BT_0483 (SusC homolog) in Bacteroides thetaiotaomicron

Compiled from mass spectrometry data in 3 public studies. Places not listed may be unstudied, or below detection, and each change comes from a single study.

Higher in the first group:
egg-white protein vs glucose as sole carbon source [Bacteroides thetaiotaomicron VPI-5482 cultures in minimal medium]: quantified only in Egg white (n=3)
mucin vs glucose as sole carbon source [Bacteroides thetaiotaomicron VPI-5482 cultures in minimal medium]: quantified only in Mucin (n=3)
soy protein vs glucose as sole carbon source [Bacteroides thetaiotaomicron VPI-5482 cultures in minimal medium]: quantified only in Soy protein (n=3)
glucose-6-phosphate dehydrogenase (BT1221) deletion vs wild type [outer membrane vesicles from cultures of Bacteroides thetaiotaomicron VPI-5482]: 2.6x (n=5)
rokA (glucokinase) deletion vs wild type [whole cells of Bacteroides thetaiotaomicron VPI-5482]: 2.7x (n=5)
rokA deletion in ppGpp0 background vs ppGpp0 alone [whole cells of Bacteroides thetaiotaomicron VPI-5482]: 2x (n=6)

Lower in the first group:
BT1221 (G6PDH) deletion vs wild type [whole cells of Bacteroides thetaiotaomicron VPI-5482]: 1.9x (n=6)